## CEBPB CCAAT/enhancer-binding protein beta, Gallus gallus

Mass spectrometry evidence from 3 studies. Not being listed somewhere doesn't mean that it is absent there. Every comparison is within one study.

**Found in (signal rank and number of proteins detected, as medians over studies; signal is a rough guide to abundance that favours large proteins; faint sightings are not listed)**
  liver; rank 2100 of 5300 (1 study)
  DT40 cells; rank 4100 of 6100 (1 study)

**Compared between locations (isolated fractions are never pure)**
  Gallus gallus embryo cells; migrasomes (collagen) vs cell body: 4.8× lower (n=3)
  Gallus gallus embryo cells; migrasomes (trypsin) vs cell body: 5.7× lower (n=2)